== Tmx4, Thioredoxin-related transmembrane protein 4, Mus musculus [Q8C0L0] (entries 1 to 156 of 313) ==

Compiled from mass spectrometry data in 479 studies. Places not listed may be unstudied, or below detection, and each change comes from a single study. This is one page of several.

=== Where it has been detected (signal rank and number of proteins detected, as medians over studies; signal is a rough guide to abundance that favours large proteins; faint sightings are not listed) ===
  forebrain excitatory neurons; rank 290 of 4700 (1 study)
  MIN6 cells; rank 450 of 8300 (1 study)
  hippocampal neurons; rank 630 of 7300 (2 studies, 580 to 670)
  nucleus pulposus; rank 480 of 4300 (1 study)
  mini-oocytes; rank 740 of 6000 (1 study)
  blood myeloid cells; rank 770 of 6000 (1 study)
  dorsal root ganglion; rank 900 of 7900 (3 studies, 860 to 1700)
  cardiac outflow tract; rank 850 of 6200 (1 study)
  inhibitory forebrain neurons; rank 670 of 3800 (1 study)
  bone marrow neutrophils; rank 740 of 4000 (3 studies, 230 to 900)
  Hoxb8-derived neutrophils; rank 730 of 3900 (1 study)
  round spermatids; rank 960 of 6100 (2 studies, 890 to 1000)
  primary neurons; rank 1400 of 9200 (1 study)
  C2C12 myotubes; rank 880 of 3700 (4 studies, 450 to 1500)
  quadriceps muscle; rank 950 of 4200 (2 studies, 360 to 1500)
  lineage-negative bone marrow cells; rank 940 of 4000 (1 study)
  calvaria; rank 1000 of 4600 (1 study)
  Neuro-2a cells; rank 1100 of 5200 (4 studies, 440 to 1200)
  testis; rank 1100 of 5500 (8 studies, middle half 1100 to 1800)
  hepatoma cells; rank 1400 of 8600 (1 study)
  hippocampal CA pyramidal cell layer; rank 960 of 3800 (1 study)
  forearm bone; rank 1300 of 6400 (1 study)
  pelvis; rank 1300 of 6100 (1 study)
  dentate gyrus granule cell layer; rank 990 of 3700 (1 study)
  embryonic cerebral cortex; rank 1300 of 6200 (2 studies, 1200 to 1400)
  cardiomyocytes; rank 1300 of 5500 (3 studies, 870 to 1700)
  frontal cortex; rank 1200 of 5400 (2 studies, 790 to 1700)
  hypothalamus; rank 1200 of 5000 (8 studies, middle half 1200 to 1300)
  cortical cultures; rank 1100 of 4200 (1 study)
  femur; rank 1400 of 6200 (1 study)
  lung neutrophils; rank 1200 of 4000 (2 studies, 450 to 1800)
  bone marrow; rank 1500 of 6200 (3 studies, 1100 to 1700)
  synovial fluid cells; rank 1000 of 3100 (1 study)
  podocytes; rank 1400 of 5500 (2 studies, 1200 to 1600)
  γδT17 cells; rank 1500 of 6100 (1 study)
  liver-recruited macrophages; rank 1300 of 4600 (1 study)
  pancreatic islets; rank 1500 of 5900 (5 studies, 1100 to 2500)
  cultured hippocampal neurons; rank 1300 of 4400 (1 study)
  brainstem; rank 1400 of 5000 (2 studies, 1000 to 1700)
  mixed forebrain culture; rank 1100 of 3300 (1 study)
  cortical neurons; rank 1400 of 5200 (8 studies, middle half 870 to 1800)
  cortical cultures (Mus musculus with Human alphaherpesvirus 1); rank 1300 of 4100 (1 study)
  muscle stem cells; rank 1600 of 5900 (2 studies, 1500 to 1700)
  cerebral cortex; rank 1400 of 4800 (14 studies, middle half 1300 to 1800)
  superior mesenteric artery; rank 1000 of 2400 (1 study)
  cerebellum; rank 1600 of 5700 (8 studies, middle half 1400 to 1700)
  thoracic aorta; rank 1900 of 7900 (1 study)
  brain; rank 1500 of 5400 (39 studies, middle half 1200 to 2000)
  heart infarct border zone; rank 1100 of 2900 (1 study)
  thalamus; rank 2000 of 8800 (1 study)
  blood basophils; rank 1300 of 3700 (1 study)
  retina; rank 1600 of 5400 (6 studies, 530 to 1900)
  nucleus accumbens; rank 1300 of 3500 (2 studies, 1000 to 1500)
  cortex; rank 1400 of 4200 (3 studies, 430 to 1500)
  brain endothelial cells; rank 1500 of 4900 (4 studies, 840 to 1700)
  hippocampus; rank 1500 of 4500 (35 studies, middle half 1300 to 1800)
  forebrain; rank 1900 of 7600 (1 study)
  striatum; rank 1700 of 5700 (7 studies, 1000 to 4500)
  right ventricle; rank 1600 of 4900 (3 studies, 1400 to 2800)
  left ventricle; rank 1600 of 4900 (4 studies, 910 to 2700)
  glomeruli; rank 2300 of 9700 (1 study)
  tendon; rank 1400 of 3600 (1 study)
  GT1-7 cells; rank 1400 of 3700 (1 study)
  ovary; rank 2100 of 7900 (1 study)
  spinal cord; rank 1400 of 3500 (3 studies, 730 to 1900)
  leukemia stem cells; rank 1900 of 6100 (2 studies, 1200 to 2500)
  blood progenitor cells; rank 2200 of 8300 (1 study)
  circle of Willis; rank 1500 of 4000 (1 study)
  aortic root; rank 1200 of 2400 (1 study)
  aorta; rank 1600 of 4400 (3 studies, 1600 to 3100)
  glomerular endothelial cells; rank 1600 of 4000 (1 study)
  AML cells; rank 1900 of 5600 (1 study)
  heart; rank 1600 of 4200 (25 studies, middle half 1500 to 2000)
  stomach; rank 2200 of 7700 (3 studies, 2200 to 3500)
  corpus callosum; rank 1800 of 5100 (2 studies, 1700 to 1900)
  spinal cord macrophages; rank 2400 of 8400 (1 study)
  embryo head; rank 2300 of 7400 (1 study)
  paw skin; rank 2200 of 6900 (2 studies)
  fibroblasts; rank 2400 of 7900 (1 study)
  left atrium; rank 1900 of 5300 (2 studies, 1800 to 2000)
  natural killer cells; rank 1800 of 4600 (2 studies)
  ventral tegmental area; rank 1500 of 3200 (1 study)
  cortico-hippocampal neurons; rank 1600 of 3800 (1 study)
  muscle-tendon junction; rank 1600 of 3400 (1 study)
  mast cells; rank 2200 of 6600 (1 study)
  gonadal white adipocytes; rank 2400 of 7600 (1 study)
  sciatic nerve; rank 2300 of 7000 (3 studies, 2100 to 2400)
  spermatocytes; rank 2300 of 7000 (1 study)
  adipose tissue; rank 2200 of 6500 (1 study)
  hippocampal slice culture; rank 1100 of 1800 (1 study)
  lung; rank 2200 of 6500 (12 studies, middle half 1600 to 2700)
  right atrium; rank 2000 of 5500 (2 studies, 1800 to 2200)
  NSC-34 cells; rank 2200 of 6300 (1 study)
  heart left ventricle; rank 1800 of 4200 (5 studies, 1500 to 2700)
  spleen; rank 2400 of 7000 (10 studies, middle half 2000 to 2700)
  neural retina; rank 2200 of 6200 (2 studies, 2000 to 2500)
  tibialis anterior muscle; rank 1400 of 2500 (2 studies, 1000 to 1800)
  reticulocytes; rank 1300 of 2000 (1 study)
  IMG microglial cells; rank 2500 of 7700 (2 studies, 2400 to 2600)
  alveolar macrophages; rank 1900 of 4000 (1 study)
  prefrontal cortex; rank 2200 of 5600 (4 studies, 1100 to 3500)
  gastrocnemius muscle; rank 1900 of 4100 (3 studies, 1500 to 2000)
  Hoxb8 progenitor cells; rank 2000 of 4800 (1 study)
  gastric epithelial cells; rank 2000 of 4400 (1 study)
  pancreatic cancer cells; rank 2500 of 7100 (1 study)
  pancreatic epithelial cells; rank 2200 of 5400 (1 study)
  midbrain; rank 2200 of 5100 (1 study)
  splenic red pulp macrophages; rank 2400 of 6400 (1 study)
  subcutaneous adipose tissue; rank 2800 of 8700 (1 study)
  intestine; rank 2700 of 7800 (2 studies, 2100 to 3300)
  microglia; rank 2400 of 6100 (8 studies, middle half 2200 to 2600)
  muscle; rank 1800 of 3500 (1 study)
  primary myoblasts; rank 2200 of 5000 (2 studies, 1600 to 2800)
  bone marrow-derived macrophages; rank 2500 of 6200 (7 studies, 1700 to 3600)
  macrophages; rank 2300 of 5500 (2 studies, 1700 to 2900)
  cortical neurons (Mus musculus with West Nile virus); rank 2200 of 4800 (1 study)
  tenocytes; rank 2500 of 6200 (1 study)
  calvarial osteoblasts; rank 2200 of 4800 (1 study)
  bEnd.3 cells; rank 2300 of 5300 (2 studies, 2300 to 2400)
  marginal zone B cells; rank 2200 of 4900 (1 study)
  C2C12 cells; rank 2500 of 6100 (2 studies, 1700 to 3200)
  splenic marginal zone B cells; rank 2200 of 4900 (1 study)
  skeletal muscle; rank 1900 of 3600 (11 studies, middle half 1700 to 2400)
  hematopoietic progenitor cells; rank 2600 of 6600 (1 study)
  kidney glomerulus; rank 3000 of 8800 (1 study)
  mesangial cells; rank 1900 of 3500 (1 study)
  ML-1 cells; rank 2700 of 7000 (1 study)
  soleus muscle; rank 2300 of 4900 (4 studies, 1800 to 3100)
  spinal cord neural stem cells; rank 2400 of 5400 (1 study)
  astrocytes; rank 2800 of 6800 (2 studies, 1200 to 4300)
  neural stem cells; rank 2100 of 4000 (3 studies, 2100 to 2500)
  lens; rank 1900 of 3100 (2 studies, 1700 to 2000)
  B16-F10 cells; rank 2900 of 7400 (1 study)
  peritoneal mast cells; rank 2400 of 4700 (1 study)
  visceral adipose tissue; rank 3300 of 8700 (1 study)
  large intestine; rank 3000 of 7300 (1 study)
  CD4+ T cells; rank 3000 of 7100 (5 studies, 1300 to 3600)
  jejunum; rank 3100 of 7600 (2 studies, 2700 to 3400)
  rectus femoris muscle; rank 1800 of 2700 (1 study)
  activated CD4+ T cells; rank 2400 of 4600 (2 studies, 2300 to 2500)
  cancer-associated fibroblasts; rank 2600 of 5500 (1 study)
  CD8+ T cells; rank 2900 of 6700 (9 studies, middle half 2400 to 3600)
  neuroblastoma tumor; rank 3200 of 8200 (2 studies, 2100 to 4400)
  epididymal white adipose tissue; rank 2900 of 6700 (2 studies, 2500 to 3300)
  peritoneal macrophages; rank 2900 of 6800 (1 study)
  embryonic fibroblasts; rank 2900 of 6500 (17 studies, middle half 2700 to 3400)
  immortalized bone marrow-derived macrophages; rank 2700 of 5700 (2 studies, 1100 to 4400)
  gonadal adipose tissue; rank 2900 of 6400 (1 study)
  sperm; rank 2400 of 4600 (2 studies, 2200 to 2700)
  glomerulus; rank 2800 of 6100 (3 studies, 2200 to 3800)
  brown adipose tissue; rank 2700 of 5300 (6 studies, 1900 to 3700)
  hepatocytes; rank 2700 of 5300 (2 studies, 1800 to 3600)
  forepaw; rank 2200 of 3500 (1 study)
  B cells; rank 2600 of 4700 (2 studies, 2400 to 2800)
  diaphragm; rank 2900 of 6100 (1 study)
  colon; rank 3400 of 8200 (4 studies, 1500 to 4800)